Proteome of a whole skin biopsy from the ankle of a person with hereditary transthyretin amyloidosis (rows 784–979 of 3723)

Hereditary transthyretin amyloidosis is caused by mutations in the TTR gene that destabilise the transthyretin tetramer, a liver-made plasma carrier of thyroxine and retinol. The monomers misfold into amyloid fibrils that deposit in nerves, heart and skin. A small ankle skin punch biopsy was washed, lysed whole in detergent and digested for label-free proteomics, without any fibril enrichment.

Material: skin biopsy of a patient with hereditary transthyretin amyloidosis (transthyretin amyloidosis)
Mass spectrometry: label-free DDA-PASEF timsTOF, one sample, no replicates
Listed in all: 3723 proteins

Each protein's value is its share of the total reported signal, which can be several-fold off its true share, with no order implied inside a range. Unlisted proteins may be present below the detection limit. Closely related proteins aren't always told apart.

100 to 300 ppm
AARS1
ABCE1
ACTR1B
ADD3
AFM
AGT
AKR1C3
ARL6IP5
ARPC1B
ASPH
ATP2A2
BUB3
C11orf54
C8A
C8B
CALU
CAVIN3
CD55
CLIC4
CRYZ
CSE1L
CSNK1A1
CUTA
DBNL
DDOST
DDX17
DHX15
DIAPH1
DNAJB1
DNM1L
DNPEP
DPP3
DPP4
DSG3
DYNLL2
ECHDC1
ECM1
EFTUD2
EHD4
EIF3B
EIF3C
EIF3D
EIF3I
ERLIN2
ETFB
FAHD1
GATD3B
GLRX
GNAI3
GOT1
GPX3
GRHPR
GSTO1
HARS1
HBG1
HLA-A
HNRNPA0
IGKV3-20
IL1RN
ILK
IMPDH2
ITIH5
KHSRP
KRT72
KRT8
LAMP1
LGALSL
LRG1
LYZ
ME1
MTAP
MTDH
MYADM
NACA
NAGK
NAXE
NCKAP1
NEGR1
NT5E
PAFAH1B2
PALLD
PDGFRB
PGRMC2
PLCD1
PML
PNP
PPA2
PRDX4
PREP
PRXL2A
PSMB7
PSMC1
PSMC5
PSMD13
RAB11B
RAC1
RAP1B
RO60
RPL10
RPL17
RPL23
RPL8
RPS10-NUDT3
RPS15
RPS25
RPS6
S100A9
SEC13
SERPINB2
SF3A1
SF3B1
SFRP1
SLC4A1
SRPX
SRSF3
STOM
SUCLG1
SUN1
SUN2
SVIL
SYNE1
SYNE2
TGM1
THY1
TKFC
TPP1
TRIM25
TRRAP
TSN
TUBA1A
TWF2
TYMP
U2AF2
UBE2N
UFM1
VPS26A
YBX3
YWHAH
ZNF185

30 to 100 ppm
AK3
AP2A2
BLVRA
CAMK2G
CFHR2
COMP
COX5A
CPT2
DDX19B
DLAT
EGFR
EMD
ENDOD1
EPHX2
ERP29
FOLR2
GPX1
GSR
HADH
HAL
HEBP1
HLA-DRA
HPGD
IARS2
ILVBL
ITGAV
KPLCE
KPNA6
LAD1
LAMP2
MARCKS
MFGE8
MMP2
MYO1B
PFKP
PSMA3
PTGR1
PTN
PUDP
PUF60
RAB5C
RPL18
RPL24
RPL32
RPS20
RPS21
SDC1
SEC23A
SF3B3
SFXN3
SNX2
TMSB10
TOMM70
TPD52
TTLL12
USP14
VWA1